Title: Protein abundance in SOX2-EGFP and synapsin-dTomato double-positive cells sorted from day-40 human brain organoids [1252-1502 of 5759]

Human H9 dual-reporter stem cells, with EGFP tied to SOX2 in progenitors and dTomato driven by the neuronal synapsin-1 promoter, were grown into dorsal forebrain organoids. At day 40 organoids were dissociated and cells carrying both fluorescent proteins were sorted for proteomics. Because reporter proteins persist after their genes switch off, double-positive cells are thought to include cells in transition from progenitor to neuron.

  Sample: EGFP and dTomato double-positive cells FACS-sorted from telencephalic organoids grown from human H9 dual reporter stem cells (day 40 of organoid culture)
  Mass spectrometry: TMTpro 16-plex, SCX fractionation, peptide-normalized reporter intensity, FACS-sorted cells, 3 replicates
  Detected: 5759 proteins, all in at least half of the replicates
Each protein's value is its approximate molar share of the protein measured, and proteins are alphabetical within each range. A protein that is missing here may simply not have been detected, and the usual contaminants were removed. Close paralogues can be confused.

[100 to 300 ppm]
  ABAT – 4-aminobutyrate aminotransferase, mitochondrial [P80404]
  ACBD3 – Golgi resident protein GCP60 [Q9H3P7]
  ACTL6A – Actin-like protein 6A [O96019]
  ACTN4 – Alpha-actinin-4 [O43707]
  ADD2 – Beta-adducin [P35612]
  ADNP – Activity-dependent neuroprotector homeobox protein [Q9H2P0]
  ADSL – Adenylosuccinate lyase [P30566]
  ADSS2 – Adenylosuccinate synthetase isozyme 2 [P30520]
  AGK – Acylglycerol kinase, mitochondrial [Q53H12]
  AGPAT4 – 1-acyl-sn-glycerol-3-phosphate acyltransferase delta [Q9NRZ5]
  AIF1L – Allograft inflammatory factor 1-like [Q9BQI0]
  AIFM1 – Apoptosis-inducing factor 1, mitochondrial [O95831]
  AIMP1 – Aminoacyl tRNA synthase complex-interacting multifunctional protein 1 [Q12904]
  AKAP8L – A-kinase anchor protein 8-like [Q9ULX6]
  ALDH6A1 – Methylmalonate-semialdehyde/malonate-semialdehyde dehydrogenase [acylating], mitochondrial [Q02252]
  AP1G1 – AP-1 complex subunit gamma-1 [O43747]
  AP1M1 – AP-1 complex subunit mu-1 [Q9BXS5]
  APEH – Acylamino-acid-releasing enzyme [P13798]
  APRT – Adenine phosphoribosyltransferase [P07741]
  ARID1A – AT-rich interactive domain-containing protein 1A [O14497]
  ARL8A – ADP-ribosylation factor-like protein 8A [Q96BM9]
  ASPH – Aspartyl/asparaginyl beta-hydroxylase [Q12797]
  ATP6V0A1 – V-type proton ATPase 116 kDa subunit a 1 [Q93050]
  BBLN – Bublin coiled-coil protein [Q9BUW7]
  BDH2 – Dehydrogenase/reductase SDR family member 6 [Q9BUT1]
  BPHL – Serine hydrolase BPHL [Q86WA6]
  C18orf32 – UPF0729 protein C18orf32 [Q8TCD1]
  C1QBP – Complement component 1 Q subcomponent-binding protein, mitochondrial [Q07021]
  C21orf33 – Glutamine amidotransferase-like class 1 domain-containing protein 3B, mitochondrial [A0A0B4J2D5]
  CARS1 – Cysteine--tRNA ligase, cytoplasmic [P49589]
  CBX8 – Chromobox protein homolog 8 [Q9HC52]
  CCDC6 – Coiled-coil domain-containing protein 6 [Q16204]
  CDKN2AIP – CDKN2A-interacting protein [Q9NXV6]
  CFAP20 – Cilia- and flagella-associated protein 20 [Q9Y6A4]
  CHCHD6 – MICOS complex subunit MIC25 [Q9BRQ6]
  CHMP2A – Charged multivesicular body protein 2a [O43633]
  CHMP4A – Charged multivesicular body protein 4a [Q9BY43]
  CIAPIN1 – Anamorsin [Q6FI81]
  CKAP5 – Cytoskeleton-associated protein 5 [Q14008]
  CNOT9 – CCR4-NOT transcription complex subunit 9 [Q92600]
  COA3 – Cytochrome c oxidase assembly factor 3 homolog, mitochondrial [Q9Y2R0]
  COA7 – Cytochrome c oxidase assembly factor 7 [Q96BR5]
  COPB1 – Coatomer subunit beta [P53618]
  COPS6 – COP9 signalosome complex subunit 6 [Q7L5N1]
  CORO1B – Coronin-1B [Q9BR76]
  CRAT – Carnitine O-acetyltransferase [P43155]
  CREB1 – Cyclic AMP-responsive element-binding protein 1 [P16220]
  CRYZL1 – Quinone oxidoreductase-like protein 1 [O95825]
  CSDE1 – Cold shock domain-containing protein E1 [O75534]
  CSK – Tyrosine-protein kinase CSK [P41240]
  CTBP1 – C-terminal-binding protein 1 [Q13363]
  CTDSPL2 – CTD small phosphatase-like protein 2 [Q05D32]
  CTNND1 – Catenin delta-1 [O60716]
  CUL2 – Cullin-2 [Q13617]
  CXADR – Coxsackievirus and adenovirus receptor [P78310]
  CYB5R1 – NADH-cytochrome b5 reductase 1 [Q9UHQ9]
  CYRIA – CYFIP-related Rac1 interactor A [Q9H0Q0]
  DDOST – Dolichyl-diphosphooligosaccharide--protein glycosyltransferase 48 kDa subunit [P39656]
  DDX21 – Nucleolar RNA helicase 2 [Q9NR30]
  DDX42 – ATP-dependent RNA helicase DDX42 [Q86XP3]
  DMAP1 – DNA methyltransferase 1-associated protein 1 [Q9NPF5]
  DNAJC5 – DnaJ homolog subfamily C member 5 [Q9H3Z4]
  DPM3 – Dolichol-phosphate mannosyltransferase subunit 3 [Q9P2X0]
  EIF3H – Eukaryotic translation initiation factor 3 subunit H [O15372]
  EIF3J – Eukaryotic translation initiation factor 3 subunit J [O75822]
  EIF3M – Eukaryotic translation initiation factor 3 subunit M [Q7L2H7]
  ELAVL2 – ELAV-like protein 2 [Q12926]
  EMC8 – ER membrane protein complex subunit 8 [O43402]
  EPM2AIP1 – EPM2A-interacting protein 1 [Q7L775]
  ERO1A – ERO1-like protein alpha [Q96HE7]
  ETFA – Electron transfer flavoprotein subunit alpha, mitochondrial [P13804]
  EXOSC8 – Exosome complex component RRP43 [Q96B26]
  FABP3 – Fatty acid-binding protein, heart [P05413]
  FAF2 – FAS-associated factor 2 [Q96CS3]
  FAM162A – Protein FAM162A [Q96A26]
  FKBP8 – Peptidyl-prolyl cis-trans isomerase FKBP8 [Q14318]
  FNBP1L – Formin-binding protein 1-like [Q5T0N5]
  FXR1 – RNA-binding protein FXR1 [P51114]
  GART – Trifunctional purine biosynthetic protein adenosine-3 [P22102]
  GATAD2B – Transcriptional repressor p66-beta [Q8WXI9]
  GCSH – Glycine cleavage system H protein, mitochondrial [P23434]
  GFUS – GDP-L-fucose synthase [Q13630]
  GLG1 – Golgi apparatus protein 1 [Q92896]
  GLRX3 – Glutaredoxin-3 [O76003]
  GNG5 – Guanine nucleotide-binding protein G(I)/G(S)/G(O) subunit gamma-5 [P63218]
  GNS – N-acetylglucosamine-6-sulfatase [P15586]
  GORASP2 – Golgi reassembly-stacking protein 2 [Q9H8Y8]
  GRIPAP1 – GRIP1-associated protein 1 [Q4V328]
  GRPEL1 – GrpE protein homolog 1, mitochondrial [Q9HAV7]
  GSR – Glutathione reductase, mitochondrial [P00390]
  GSTA4 – Glutathione S-transferase A4 [O15217]
  GTPBP1 – GTP-binding protein 1 [O00178]
  HARS1 – Histidine--tRNA ligase, cytoplasmic [P12081]
  HDGFL2 – Hepatoma-derived growth factor-related protein 2 [Q7Z4V5]
  HMG20A – High mobility group protein 20A [Q9NP66]
  HPRT1 – Hypoxanthine-guanine phosphoribosyltransferase [P00492]
  HSPA13 – Heat shock 70 kDa protein 13 [P48723]
  IARS1 – Isoleucine--tRNA ligase, cytoplasmic [P41252]
  IDH3A – Isocitrate dehydrogenase [NAD] subunit alpha, mitochondrial [P50213]
  IFT27 – Intraflagellar transport protein 27 homolog [Q9BW83]
  ISOC1 – Isochorismatase domain-containing protein 1 [Q96CN7]
  KIF2A – Kinesin-like protein KIF2A [O00139]
  KPNA4 – Importin subunit alpha-3 [O00629]
  LAMTOR1 – Ragulator complex protein LAMTOR1 [Q6IAA8]
  LAMTOR5 – Ragulator complex protein LAMTOR5 [O43504]
  LNPK – Endoplasmic reticulum junction formation protein lunapark [Q9C0E8]
  LONP1 – Lon protease homolog, mitochondrial [P36776]
  LSM14B – Protein LSM14 homolog B [Q9BX40]
  LYPLA1 – Acyl-protein thioesterase 1 [O75608]
  MAGED2 – Melanoma-associated antigen D2 [Q9UNF1]
  MAPRE2 – Microtubule-associated protein RP/EB family member 2 [Q15555]
  MBD3 – Methyl-CpG-binding domain protein 3 [O95983]
  MCFD2 – Multiple coagulation factor deficiency protein 2 [Q8NI22]
  MCM3 – DNA replication licensing factor MCM3 [P25205]
  MCM4 – DNA replication licensing factor MCM4 [P33991]
  MCU – Calcium uniporter protein, mitochondrial [Q8NE86]
  MID1 – E3 ubiquitin-protein ligase Midline-1 [O15344]
  MPC2 – Mitochondrial pyruvate carrier 2 [O95563]
  MPST – 3-mercaptopyruvate sulfurtransferase [P25325]
  MRPL11 – Large ribosomal subunit protein uL11m [Q9Y3B7]
  MRPL22 – Large ribosomal subunit protein uL22m [Q9NWU5]
  MRPL53 – Large ribosomal subunit protein mL53 [Q96EL3]
  MRPS23 – Small ribosomal subunit protein mS23 [Q9Y3D9]
  MSI2 – RNA-binding protein Musashi homolog 2 [Q96DH6]
  MT-ATP8 – ATP synthase F(0) complex subunit 8 [P03928]
  MTA1 – Metastasis-associated protein MTA1 [Q13330]
  MYG1 – MYG1 exonuclease [Q9HB07]
  MYH9 – Myosin-9 [P35579]
  MYL6B – Myosin light chain 6B [P14649]
  MYO6 – Unconventional myosin-VI [Q9UM54]
  NAPB – Beta-soluble NSF attachment protein [Q9H115]
  NDRG3 – Protein NDRG3 [Q9UGV2]
  NDUFA10 – NADH dehydrogenase [ubiquinone] 1 alpha subcomplex subunit 10, mitochondrial [O95299]
  NDUFV2 – NADH dehydrogenase [ubiquinone] flavoprotein 2, mitochondrial [P19404]
  NECAP1 – Adaptin ear-binding coat-associated protein 1 [Q8NC96]
  NEFM – Neurofilament medium polypeptide [P07197]
  NELFE – Negative elongation factor E [P18615]
  NIPSNAP2 – Protein NipSnap homolog 2 [O75323]
  NIT2 – Omega-amidase NIT2 [Q9NQR4]
  NOVA2 – RNA-binding protein Nova-2 [Q9UNW9]
  NSUN2 – RNA cytosine C(5)-methyltransferase NSUN2 [Q08J23]
  NTPCR – Cancer-related nucleoside-triphosphatase [Q9BSD7]
  NUDCD2 – NudC domain-containing protein 2 [Q8WVJ2]
  NUP50 – Nuclear pore complex protein Nup50 [Q9UKX7]
  NUP62 – Nuclear pore glycoprotein p62 [P37198]
  NUP93 – Nuclear pore complex protein Nup93 [Q8N1F7]
  NXF1 – Nuclear RNA export factor 1 [Q9UBU9]
  OARD1 – ADP-ribose glycohydrolase OARD1 [Q9Y530]
  OGA – Protein O-GlcNAcase [O60502]
  OSBP – Oxysterol-binding protein 1 [P22059]
  P4HA1 – Prolyl 4-hydroxylase subunit alpha-1 [P13674]
  PABPC4 – Polyadenylate-binding protein 4 [Q13310]
  PAK3 – Serine/threonine-protein kinase PAK 3 [O75914]
  PALM – Paralemmin-1 [O75781]
  PBRM1 – Protein polybromo-1 [Q86U86]
  PDS5A – Sister chromatid cohesion protein PDS5 homolog A [Q29RF7]
  PGAM5 – Serine/threonine-protein phosphatase PGAM5, mitochondrial [Q96HS1]
  PGM2 – Phosphopentomutase [Q96G03]
  PHF14 – PHD finger protein 14 [O94880]
  PLAA – Phospholipase A-2-activating protein [Q9Y263]
  PLBD2 – Putative phospholipase B-like 2 [Q8NHP8]
  PLPBP – Pyridoxal phosphate homeostasis protein [O94903]
  PLRG1 – Pleiotropic regulator 1 [O43660]
  POLR2E – DNA-directed RNA polymerases I, II, and III subunit RPABC1 [P19388]
  POLR2I – DNA-directed RNA polymerase II subunit RPB9 [P36954]
  PPIG – Peptidyl-prolyl cis-trans isomerase G [Q13427]
  PPP2R5D – Serine/threonine-protein phosphatase 2A 56 kDa regulatory subunit delta isoform [Q14738]
  PPP2R5E – Serine/threonine-protein phosphatase 2A 56 kDa regulatory subunit epsilon isoform [Q16537]
  PPP3CA – Protein phosphatase 3 catalytic subunit alpha [Q08209]
  PPT1 – Palmitoyl-protein thioesterase 1 [P50897]
  PRKAR2A – cAMP-dependent protein kinase type II-alpha regulatory subunit [P13861]
  PRMT5 – Protein arginine N-methyltransferase 5 [O14744]
  PRPF4 – U4/U6 small nuclear ribonucleoprotein Prp4 [O43172]
  PRPF6 – Pre-mRNA-processing factor 6 [O94906]
  PSME3IP1 – PSME3-interacting protein [Q9GZU8]
  PTPA – Serine/threonine-protein phosphatase 2A activator [Q15257]
  QDPR – Dihydropteridine reductase [P09417]
  RAB5A – Ras-related protein Rab-5A [P20339]
  RABEP1 – Rab GTPase-binding effector protein 1 [Q15276]
  RAP1GDS1 – Rap1 GTPase-GDP dissociation stimulator 1 [P52306]
  RBM10 – RNA-binding protein 10 [P98175]
  RECQL – ATP-dependent DNA helicase Q1 [P46063]
  RFC4 – Replication factor C subunit 4 [P35249]
  RING1 – E3 ubiquitin-protein ligase RING1 [Q06587]
  RNF2 – E3 ubiquitin-protein ligase RING2 [Q99496]
  RPA2 – Replication protein A 32 kDa subunit [P15927]
  SAR1A – Small COPII coat GTPase SAR1A [Q9NR31]
  SART1 – U4/U6.U5 tri-snRNP-associated protein 1 [O43290]
  SCAMP1 – Secretory carrier-associated membrane protein 1 [O15126]
  SCCPDH – Saccharopine dehydrogenase-like oxidoreductase [Q8NBX0]
  SEC11A – Signal peptidase complex catalytic subunit SEC11A [P67812]
  SEC31A – Protein transport protein Sec31A [O94979]
  SEC62 – Translocation protein SEC62 [Q99442]
  SF3B4 – Splicing factor 3B subunit 4 [Q15427]
  SFXN3 – Sideroflexin-3 [Q9BWM7]
  SLC25A24 – Mitochondrial adenyl nucleotide antiporter SLC25A24 [Q6NUK1]
  SLC25A4 – ADP/ATP translocase 1 [P12235]
  SLC25A6 – ADP/ATP translocase 3 [P12236]
  SMAD4 – Mothers against decapentaplegic homolog 4 [Q13485]
  SMARCA4 – SWI/SNF-related matrix-associated actin-dependent regulator of chromatin subfamily A member 4 [P51532]
  SMARCC1 – SWI/SNF complex subunit SMARCC1 [Q92922]
  SMARCD1 – SWI/SNF-related matrix-associated actin-dependent regulator of chromatin subfamily D member 1 [Q96GM5]
  SNX27 – Sorting nexin-27 [Q96L92]
  SPTBN2 – Spectrin beta chain, non-erythrocytic 2 [O15020]
  SRM – Spermidine synthase [P19623]
  SRP68 – Signal recognition particle subunit SRP68 [Q9UHB9]
  STRBP – Spermatid perinuclear RNA-binding protein [Q96SI9]
  STUB1 – E3 ubiquitin-protein ligase CHIP [Q9UNE7]
  SUN2 – SUN domain-containing protein 2 [Q9UH99]
  SYAP1 – Synapse-associated protein 1 [Q96A49]
  SYNE2 – Nesprin-2 [Q8WXH0]
  SYT1 – Synaptotagmin-1 [P21579]
  TAF15 – TATA-binding protein-associated factor 2N [Q92804]
  TAGLN2 – Transgelin-2 [P37802]
  TARS1 – Threonine--tRNA ligase 1, cytoplasmic [P26639]
  TBR1 – T-box brain protein 1 [Q16650]
  THOC1 – THO complex subunit 1 [Q96FV9]
  THY1 – Thy-1 membrane glycoprotein [P04216]
  TIPRL – TIP41-like protein [O75663]
  TM9SF3 – Transmembrane 9 superfamily member 3 [Q9HD45]
  TMEM11 – Transmembrane protein 11, mitochondrial [P17152]
  TMEM43 – Transmembrane protein 43 [Q9BTV4]
  TP53RK – EKC/KEOPS complex subunit TP53RK [Q96S44]
  TPM3 – Tropomyosin alpha-3 chain [P06753]
  TPPP3 – Tubulin polymerization-promoting protein family member 3 [Q9BW30]
  TRMT10C – tRNA methyltransferase 10 homolog C [Q7L0Y3]
  TSG101 – Tumor susceptibility gene 101 protein [Q99816]
  TTC1 – Tetratricopeptide repeat protein 1 [Q99614]
  TTLL12 – Tubulin--tyrosine ligase-like protein 12 [Q14166]
  TUSC3 – Dolichyl-diphosphooligosaccharide--protein glycosyltransferase subunit TUSC3 [Q13454]
  TXNDC9 – Thioredoxin domain-containing protein 9 [O14530]
  UBA3 – NEDD8-activating enzyme E1 catalytic subunit [Q8TBC4]
  UBA6 – Ubiquitin-like modifier-activating enzyme 6 [A0AVT1]
  UBE2V1 – Ubiquitin-conjugating enzyme E2 variant 1 [Q13404]
  UCHL5 – Ubiquitin carboxyl-terminal hydrolase isozyme L5 [Q9Y5K5]
  UFD1 – Ubiquitin recognition factor in ER-associated degradation protein 1 [Q92890]
  UGGT1 – UDP-glucose:glycoprotein glucosyltransferase 1 [Q9NYU2]
  UGP2 – UTP--glucose-1-phosphate uridylyltransferase [Q16851]
  UMPS – Uridine 5'-monophosphate synthase [P11172]
  UPF1 – Regulator of nonsense transcripts 1 [Q92900]
  UQCRFS1 – Cytochrome b-c1 complex subunit Rieske, mitochondrial [P47985]
  USO1 – General vesicular transport factor p115 [O60763]
  USP10 – Ubiquitin carboxyl-terminal hydrolase 10 [Q14694]
  USP11 – Ubiquitin carboxyl-terminal hydrolase 11 [P51784]
  USP39 – Ubiquitin carboxyl-terminal hydrolase 39 [Q53GS9]
  YEATS4 – YEATS domain-containing protein 4 [O95619]
  YKT6 – Synaptobrevin homolog YKT6 [O15498]
  YY1 – Transcriptional repressor protein YY1 [P25490]
  ZFR – Zinc finger RNA-binding protein [Q96KR1]
  ZNF22 – Zinc finger protein 22 [P17026]
  ZNF346 – Zinc finger protein 346 [Q9UL40]